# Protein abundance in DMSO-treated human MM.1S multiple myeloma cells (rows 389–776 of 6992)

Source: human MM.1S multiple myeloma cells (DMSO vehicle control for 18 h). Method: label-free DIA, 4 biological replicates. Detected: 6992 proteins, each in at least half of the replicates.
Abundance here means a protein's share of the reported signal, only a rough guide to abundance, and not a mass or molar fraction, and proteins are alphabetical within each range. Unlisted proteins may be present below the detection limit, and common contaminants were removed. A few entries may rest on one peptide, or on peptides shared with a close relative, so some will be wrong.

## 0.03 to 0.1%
AARS1 (Alanine--tRNA ligase, cytoplasmic); ACAA2 (3-ketoacyl-CoA thiolase, mitochondrial); AHSA1 (Activator of 90 kDa heat shock protein ATPase homolog 1); AIMP1 (Aminoacyl tRNA synthase complex-interacting multifunctional protein 1); AIMP2 (Aminoacyl tRNA synthase complex-interacting multifunctional protein 2); AKR1A1 (Aldo-keto reductase family 1 member A1); ANXA11 (Annexin A11); API5 (Apoptosis inhibitor 5); ARPC2 (Actin-related protein 2/3 complex subunit 2); ASNS (Asparagine synthetase [glutamine-hydrolyzing]); ATOX1 (Copper transport protein ATOX1); ATP6V1B2 (V-type proton ATPase subunit B, brain isoform); BCLAF1 (Bcl-2-associated transcription factor 1); BTF3 (Transcription factor BTF3); CAPZA2 (F-actin-capping protein subunit alpha-2); CARHSP1 (Calcium-regulated heat-stable protein 1); CASP3 (Caspase-3); CBX3 (Chromobox protein homolog 3).
CIP2A (Protein CIP2A); CLIC4 (Chloride intracellular channel protein 4); CLTA (Clathrin light chain A); CNBP (CCHC-type zinc finger nucleic acid binding protein); CNN2 (Calponin-2); COPA (Coatomer subunit alpha); COPB2 (Coatomer subunit beta'); COPG1 (Coatomer subunit gamma-1); COPZ1 (Coatomer subunit zeta-1); CORO7 (Coronin-7); CPSF6 (Cleavage and polyadenylation specificity factor subunit 6); CRYBB1 (Beta-crystallin B1); CTPS1/CTPS2 (CTP synthase 1); CTSD (Cathepsin D); DARS1 (Aspartate--tRNA ligase, cytoplasmic); DBNL (Drebrin-like protein); DDX6 (Probable ATP-dependent RNA helicase DDX6); DLD (Dihydrolipoyl dehydrogenase, mitochondrial).
DPP3 (Dipeptidyl peptidase 3); DST (Dystonin); DYNLL1/DYNLL2 (Dynein light chain 1, cytoplasmic); ECPAS (Proteasome adapter and scaffold protein ECM29); EFTUD2 (116 kDa U5 small nuclear ribonucleoprotein component); EIF1/EIF1B (Eukaryotic translation initiation factor 1); EIF3A (Eukaryotic translation initiation factor 3 subunit A); EIF3B (Eukaryotic translation initiation factor 3 subunit B); EIF3F (Eukaryotic translation initiation factor 3 subunit F); EIF3H (Eukaryotic translation initiation factor 3 subunit H); ENSA (Alpha-endosulfine); FARSA (Phenylalanine--tRNA ligase alpha subunit); FARSB (Phenylalanine--tRNA ligase beta subunit); FEN1 (Flap endonuclease 1); FKBP1A (Peptidyl-prolyl cis-trans isomerase FKBP1A); GLRX (Glutaredoxin-1); GLRX3 (Glutaredoxin-3); GLUD1/GLUD2 (Glutamate dehydrogenase 1, mitochondrial).
GMFG (Glia maturation factor gamma); GNPDA1 (Glucosamine-6-phosphate deaminase 1); GSPT1 (Eukaryotic peptide chain release factor GTP-binding subunit ERF3A); GSPT2 (Eukaryotic peptide chain release factor GTP-binding subunit ERF3B); HADH (Hydroxyacyl-coenzyme A dehydrogenase, mitochondrial); HADHB (Trifunctional enzyme subunit beta, mitochondrial); HARS1/HARS2 (Histidine--tRNA ligase, cytoplasmic); IARS1 (Isoleucine--tRNA ligase, cytoplasmic); IQGAP1 (Ras GTPase-activating-like protein IQGAP1); IRF4 (Interferon regulatory factor 4); LSM7 (U6 snRNA-associated Sm-like protein LSm7); LYPLA1 (Acyl-protein thioesterase 1); MACROH2A1 (Core histone macro-H2A.1); MAPRE1 (Microtubule-associated protein RP/EB family member 1); MAT2A (S-adenosylmethionine synthase isoform type-2); MAT2B (Methionine adenosyltransferase 2 subunit beta); MCM2 (DNA replication licensing factor MCM2); MCM3 (DNA replication licensing factor MCM3).
MCM4 (DNA replication licensing factor MCM4); MCM5 (DNA replication licensing factor MCM5); MTPN (Myotrophin); MVP (Major vault protein); NUDC (Nuclear migration protein nudC); P4HA1 (Prolyl 4-hydroxylase subunit alpha-1); PAK2 (Serine/threonine-protein kinase PAK 2); PCNP (PEST proteolytic signal-containing nuclear protein); PCP4 (Calmodulin regulator protein PCP4); PDAP1 (28 kDa heat- and acid-stable phosphoprotein); PDCD5 (Programmed cell death protein 5); PEBP1 (Phosphatidylethanolamine-binding protein 1); PFDN2 (Prefoldin subunit 2); PFDN5 (Prefoldin subunit 5); PFKM/PFKL (ATP-dependent 6-phosphofructokinase, muscle type); PPP1CB (Serine/threonine-protein phosphatase PP1-beta catalytic subunit); PRMT1 (Protein arginine N-methyltransferase 1); PRPS1 (Ribose-phosphate pyrophosphokinase 1).
PSMC2 (26S proteasome regulatory subunit 7); PSMD1 (26S proteasome non-ATPase regulatory subunit 1); PSMD11 (26S proteasome non-ATPase regulatory subunit 11); PSMD14 (26S proteasome non-ATPase regulatory subunit 14); PSMD2 (26S proteasome non-ATPase regulatory subunit 2); PSMD3 (26S proteasome non-ATPase regulatory subunit 3); PSMD7 (26S proteasome non-ATPase regulatory subunit 7); PYCR2 (Pyrroline-5-carboxylate reductase 2); QARS1 (Glutamine--tRNA ligase); RAB1A/RAB1B (Ras-related protein Rab-1A); RAD18 (E3 ubiquitin-protein ligase RAD18); RARS1 (Arginine--tRNA ligase, cytoplasmic); RBBP4 (Histone-binding protein RBBP4); RBM14 (RNA-binding protein 14); RCN1 (Reticulocalbin-1); RPL24 (Large ribosomal subunit protein eL24); RPL34 (Large ribosomal subunit protein eL34); RPL36A/RPL36AL (Large ribosomal subunit protein eL42).
RPL38 (Large ribosomal subunit protein eL38); RPS10 (Small ribosomal subunit protein eS10); RUVBL1 (RuvB-like 1); RUVBL2 (RuvB-like 2); SAFB (Scaffold attachment factor B1); SCAMP3 (Secretory carrier-associated membrane protein 3); SEPTIN6 (Septin-6); SEPTIN7 (Septin-7); SEPTIN9 (Septin-9); SERBP1 (SERPINE1 mRNA-binding protein 1); SF3B2 (Splicing factor 3B subunit 2); SH3GLB2 (Endophilin-B2); SNRPA1 (U2 small nuclear ribonucleoprotein A'); SNRPD2 (Small nuclear ribonucleoprotein Sm D2); SNRPE (Small nuclear ribonucleoprotein E); SNRPG/SNRPGP15 (Small nuclear ribonucleoprotein G); SPTBN1 (Spectrin beta chain, non-erythrocytic 1); SQSTM1 (Sequestosome-1).
SRRM2 (Serine/arginine repetitive matrix protein 2); TARS3/TARS1 (Threonine--tRNA ligase 2, cytoplasmic); TPP2 (Tripeptidyl-peptidase 2); TPT1 (Translationally-controlled tumor protein); TXNDC17 (Thioredoxin domain-containing protein 17); UBE2D3/UBE2D2 (Ubiquitin-conjugating enzyme E2 D3); UBE2M (NEDD8-conjugating enzyme Ubc12); UBQLN4 (Ubiquilin-4); UFC1 (Ubiquitin-fold modifier-conjugating enzyme 1); UFM1 (Ubiquitin-fold modifier 1); UGGT1 (UDP-glucose:glycoprotein glucosyltransferase 1); YARS1 (Tyrosine--tRNA ligase, cytoplasmic).

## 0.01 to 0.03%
ABRACL (Costars family protein ABRACL); ACLY (ATP-citrate synthase); ACOT7 (Cytosolic acyl coenzyme A thioester hydrolase); ACP1 (Low molecular weight phosphotyrosine protein phosphatase); ACTL6A (Actin-like protein 6A); ADISSP (Adipose-secreted signaling protein); ADSS2 (Adenylosuccinate synthetase isozyme 2); AIP (AH receptor-interacting protein); ANXA7 (Annexin A7); AP2B1/AP1B1 (AP-2 complex subunit beta); ARF4 (ADP-ribosylation factor 4); ARHGAP1 (Rho GTPase-activating protein 1); ARHGEF2 (Rho guanine nucleotide exchange factor 2); ARPC5L (Actin-related protein 2/3 complex subunit 5-like protein); ATG13 (Autophagy-related protein 13); ATP5F1E/ATP5F1EP2 (ATP synthase F(1) complex subunit epsilon, mitochondrial); ATP5IF1 (ATPase inhibitor, mitochondrial); ATP6V1E1 (V-type proton ATPase subunit E 1); ATP6V1G1 (V-type proton ATPase subunit G 1); ATXN2L (Ataxin-2-like protein); BID (BH3-interacting domain death agonist); BLVRB (Flavin reductase (NADPH)); BTF3L4 (Transcription factor BTF3 homolog 4); BUB3 (Mitotic checkpoint protein BUB3); CAPN1 (Calpain-1 catalytic subunit); CAPNS1 (Calpain small subunit 1).
CAPZB (F-actin-capping protein subunit beta); CASP6 (Caspase-6); CBR1 (Carbonyl reductase [NADPH] 1); CBX1 (Chromobox protein homolog 1); CCAR2 (Cell cycle and apoptosis regulator protein 2); CCL3/CCL3L1 (C-C motif chemokine 3); CD44 (CD44 antigen); CDK1 (Cyclin-dependent kinase 1); CLIC2 (Chloride intracellular channel protein 2); CLPP (ATP-dependent Clp protease proteolytic subunit, mitochondrial); CMPK1 (UMP-CMP kinase); COPB1 (Coatomer subunit beta); CSK (Tyrosine-protein kinase CSK); CSNK2B (Casein kinase II subunit beta); CTSC (Dipeptidyl peptidase 1); DCPS (m7GpppX diphosphatase); DCTN2 (Dynactin subunit 2); DCTPP1 (dCTP pyrophosphatase 1); DCXR (L-xylulose reductase); DDB1 (DNA damage-binding protein 1); DDX1 (ATP-dependent RNA helicase DDX1); DHX15 (ATP-dependent RNA helicase DHX15); DNAJA1 (DnaJ homolog subfamily A member 1); DNAJC8 (DnaJ homolog subfamily C member 8); DNASE2 (Deoxyribonuclease-2-alpha); DNPH1 (5-hydroxymethyl-dUMP N-hydrolase).
DSTN (Destrin); DUT (Deoxyuridine 5'-triphosphate nucleotidohydrolase, mitochondrial); DYNC1H1 (Cytoplasmic dynein 1 heavy chain 1); ECH1 (Delta(3,5)-Delta(2,4)-dienoyl-CoA isomerase, mitochondrial); ECHS1 (Enoyl-CoA hydratase, mitochondrial); EIF1AX/EIF1AY (Eukaryotic translation initiation factor 1A, X-chromosomal); EIF2A (Eukaryotic translation initiation factor 2A); EIF2S3/EIF2S3B (Eukaryotic translation initiation factor 2 subunit 3); EIF3D (Eukaryotic translation initiation factor 3 subunit D); EIF3E (Eukaryotic translation initiation factor 3 subunit E); EIF3G (Eukaryotic translation initiation factor 3 subunit G); EIF3I (Eukaryotic translation initiation factor 3 subunit I); EIF3K (Eukaryotic translation initiation factor 3 subunit K); EIF3L (Eukaryotic translation initiation factor 3 subunit L); EIF4A2 (Eukaryotic initiation factor 4A-II); EIF4A3 (Eukaryotic initiation factor 4A-III); EIF4E (Eukaryotic translation initiation factor 4E); EIF4EBP1 (Eukaryotic translation initiation factor 4E-binding protein 1); EIF5B (Eukaryotic translation initiation factor 5B); ELOC (Elongin-C); EML4 (Echinoderm microtubule-associated protein-like 4); ERO1A (ERO1-like protein alpha); ERP44 (Endoplasmic reticulum resident protein 44); ETF1 (Eukaryotic peptide chain release factor subunit 1); FAM98B/FAM98A (Protein FAM98B); FLNA (Filamin-A).
G3BP2 (Ras GTPase-activating protein-binding protein 2); GALM (Galactose mutarotase); GET3 (ATPase GET3); GFPT1 (Glutamine--fructose-6-phosphate aminotransferase [isomerizing] 1); GLB1 (Beta-galactosidase); GMPPB (Mannose-1-phosphate guanylyltransferase catalytic subunit beta); GMPS (GMP synthase [glutamine-hydrolyzing]); GNS (N-acetylglucosamine-6-sulfatase); GORASP2 (Golgi reassembly-stacking protein 2); GYG1 (Glycogenin-1); H1-10 (Histone H1.10); H2AC11/H2AC20/H2AC18/… (Histone H2A type 1); H3C1/H3-3A/H3-4/… (Histone H3.1); H4C1 (Histone H4); HAT1 (Histone acetyltransferase type B catalytic subunit); HAUS4 (HAUS augmin-like complex subunit 4); HDAC1 (Histone deacetylase 1); HDLBP (Vigilin); HEXB (Beta-hexosaminidase subunit beta); HNRNPC (Heterogeneous nuclear ribonucleoproteins C1/C2); HNRNPH2 (Heterogeneous nuclear ribonucleoprotein H2); HNRNPH3 (Heterogeneous nuclear ribonucleoprotein H3); HPRT1 (Hypoxanthine-guanine phosphoribosyltransferase); HSPA4L (Heat shock 70 kDa protein 4L); HSPH1 (Heat shock protein 105 kDa); HYPK (Huntingtin-interacting protein K).
IDH3A (Isocitrate dehydrogenase [NAD] subunit alpha, mitochondrial); IL16 (Pro-interleukin-16); IPO7 (Importin-7); IPO9 (Importin-9); KARS1 (Lysine--tRNA ligase); KPNA2 (Importin subunit alpha-1); LARS1 (Leucine--tRNA ligase, cytoplasmic); LGMN (Legumain); LMNB2 (Lamin-B2); LONP1 (Lon protease homolog, mitochondrial); LRRFIP1 (Leucine-rich repeat flightless-interacting protein 1); LSM3 (U6 snRNA-associated Sm-like protein LSm3); LSM4 (U6 snRNA-associated Sm-like protein LSm4); LSM6 (U6 snRNA-associated Sm-like protein LSm6); LSM8 (U6 snRNA-associated Sm-like protein LSm8); LSP1 (Lymphocyte-specific protein 1); LTA4H (Leukotriene A-4 hydrolase); MAP2K2/MAP2K1 (Dual specificity mitogen-activated protein kinase kinase 2); MAPK1 (Mitogen-activated protein kinase 1); MESD (LRP chaperone MESD); MTHFD2 (Bifunctional methylenetetrahydrofolate dehydrogenase/cyclohydrolase, mitochondrial); MYG1 (MYG1 exonuclease); NAGK (N-acetyl-D-glucosamine kinase); NAPA (Alpha-soluble NSF attachment protein); NDRG1 (Protein NDRG1); NDUFS3 (NADH dehydrogenase [ubiquinone] iron-sulfur protein 3, mitochondrial).
NIT2 (Omega-amidase NIT2); NOP10 (H/ACA ribonucleoprotein complex subunit 3); NOP56 (Nucleolar protein 56); NPEPPS/NPEPPSL1 (Puromycin-sensitive aminopeptidase); NPM3 (Nucleoplasmin-3); NUDT5 (ADP-sugar pyrophosphatase); NUP107 (Nuclear pore complex protein Nup107); NUP93 (Nuclear pore complex protein Nup93); OLA1 (Obg-like ATPase 1); OTUB1 (Ubiquitin thioesterase OTUB1); OXCT1/OXCT2 (Succinyl-CoA:3-ketoacid coenzyme A transferase 1, mitochondrial); PABPC1/PABPC1L (Polyadenylate-binding protein 1); PABPC4 (Polyadenylate-binding protein); PAFAH1B1 (Platelet-activating factor acetylhydrolase IB subunit beta); PAFAH1B2 (Platelet-activating factor acetylhydrolase IB subunit alpha2); PCLAF (PCNA-associated factor); PDHB (Pyruvate dehydrogenase E1 component subunit beta, mitochondrial); PFAS (Phosphoribosylformylglycinamidine synthase); PFDN1 (Prefoldin subunit 1); PFDN6 (Prefoldin subunit 6); PIN1 (Peptidyl-prolyl cis-trans isomerase NIMA-interacting 1); PM20D2 (Xaa-Arg dipeptidase); PMM2 (Phosphomannomutase 2); PMPCB (Mitochondrial-processing peptidase subunit beta); PMVK (Phosphomevalonate kinase); POLD1 (DNA polymerase delta catalytic subunit).
POU2AF1 (POU domain class 2-associating factor 1); PPAT (Amidophosphoribosyltransferase); PPM1G (Protein phosphatase 1G); PPP1R14B (Protein phosphatase 1 regulatory subunit 14B); PPP2CB/PPP2CA (Serine/threonine-protein phosphatase 2A catalytic subunit beta isoform); PRKDC (DNA-dependent protein kinase catalytic subunit); PRPF8 (Pre-mRNA-processing-splicing factor 8); PRRC2A (Protein PRRC2A); PSMA1 (Proteasome subunit alpha type-1); PSMA4 (Proteasome subunit alpha type-4); PSMA5 (Proteasome subunit alpha type-5); PSMA6 (Proteasome subunit alpha type-6); PSMA7 (Proteasome subunit alpha type-7); PSMB1 (Proteasome subunit beta type-1); PSMC1 (26S proteasome regulatory subunit 4); PSMC4 (26S proteasome regulatory subunit 6B); PSMC6 (26S proteasome regulatory subunit 10B); PSMD12 (26S proteasome non-ATPase regulatory subunit 12); PSMD4 (26S proteasome non-ATPase regulatory subunit 4); PSMD6 (26S proteasome non-ATPase regulatory subunit 6); PSMD8 (26S proteasome non-ATPase regulatory subunit 8); PTK2B (Protein-tyrosine kinase 2-beta); PYM1 (Partner of Y14 and mago); QDPR (Dihydropteridine reductase); RAD23B (UV excision repair protein RAD23 homolog B); RBM12 (RNA-binding protein 12).
RBM8A (RNA-binding protein 8A); RCC1 (Regulator of chromosome condensation); RHOC/RHOA/RHOB (Rho-related GTP-binding protein RhoC); RNPS1 (RNA-binding protein with serine-rich domain 1); RPA1 (Replication protein A 70 kDa DNA-binding subunit); RPL37A/RPL37AP8 (Large ribosomal subunit protein eL43); RSL1D1 (Ribosomal L1 domain-containing protein 1); RTCB (RNA-splicing ligase RtcB homolog); RTRAF (RNA transcription, translation and transport factor protein); SAE1 (SUMO-activating enzyme subunit 1); SAP18 (Histone deacetylase complex subunit SAP18); SARNP (SAP domain-containing ribonucleoprotein); SASH3 (SAM and SH3 domain-containing protein 3); SCP2 (Sterol carrier protein 2); SDHA (Succinate dehydrogenase [ubiquinone] flavoprotein subunit, mitochondrial); SDHB (Succinate dehydrogenase [ubiquinone] iron-sulfur subunit, mitochondrial); SEC23B (Protein transport protein Sec23B); SEC31A (Protein transport protein Sec31A); SEPTIN1 (Septin-1); SF3A1 (Splicing factor 3A subunit 1); SF3B1 (Splicing factor 3B subunit 1); SF3B4 (Splicing factor 3B subunit 4); SGTA (Small glutamine-rich tetratricopeptide repeat-containing protein alpha); SH3BGRL3 (SH3 domain-binding glutamic acid-rich-like protein 3); SHROOM2/SHROOM3/SHROOM4 (Protein Shroom2); SKP1 (S-phase kinase-associated protein 1).
SLC25A5 (ADP/ATP translocase 2); SLIRP (SRA stem-loop-interacting RNA-binding protein, mitochondrial); SNRNP70 (U1 small nuclear ribonucleoprotein 70 kDa); SNRPB (Small nuclear ribonucleoprotein-associated proteins B and B'); SNRPC (U1 small nuclear ribonucleoprotein C); SNRPD1 (Small nuclear ribonucleoprotein Sm D1); SNRPF (Small nuclear ribonucleoprotein F); SNX3 (Sorting nexin-3); SRRT (Serrate RNA effector molecule homolog); SRSF11 (Serine/arginine-rich splicing factor 11); SRSF6 (Serine/arginine-rich splicing factor 6); STK4 (Serine/threonine-protein kinase 4); STX7 (Syntaxin-7); SUCLG1 (Succinate--CoA ligase [ADP/GDP-forming] subunit alpha, mitochondrial); SUCLG2 (Succinate--CoA ligase [GDP-forming] subunit beta, mitochondrial); SUMO1P1/SUMO1 (Small ubiquitin-related modifier 5); SUPT16H (FACT complex subunit SPT16); TAF15 (TATA-binding protein-associated factor 2N); TARDBP (TAR DNA-binding protein 43); TBL1X/TBL1Y/TBL1XR1 (F-box-like/WD repeat-containing protein TBL1X); TCEA1/TCEA2 (Transcription elongation factor A protein 1); TES (Testin); THRAP3 (Thyroid hormone receptor-associated protein 3); TLN1 (Talin-1); TMOD3 (Tropomodulin-3); TPD52L2 (Tumor protein D54).
TPP1 (Tripeptidyl-peptidase 1); TRA2B (Transformer-2 protein homolog beta); TRMT112 (Multifunctional methyltransferase subunit TRM112-like protein); TXNRD1 (Thioredoxin reductase 1, cytoplasmic); U2AF2 (Splicing factor U2AF 65 kDa subunit); UBA2 (SUMO-activating enzyme subunit 2); UBAP2L (Ubiquitin-associated protein 2-like); UBE2I (SUMO-conjugating enzyme UBC9); UBE2L3/UBE2L5 (Ubiquitin-conjugating enzyme E2 L3); UBE2V1 (Ubiquitin-conjugating enzyme E2 variant 1); UBR5 (E3 ubiquitin-protein ligase UBR5); WARS1 (Tryptophan--tRNA ligase, cytoplasmic); WAS (Actin nucleation-promoting factor WAS); WIPF1 (WAS/WASL-interacting protein family member 1); YWHAH (14-3-3 protein eta); ZNRD2 (Protein ZNRD2).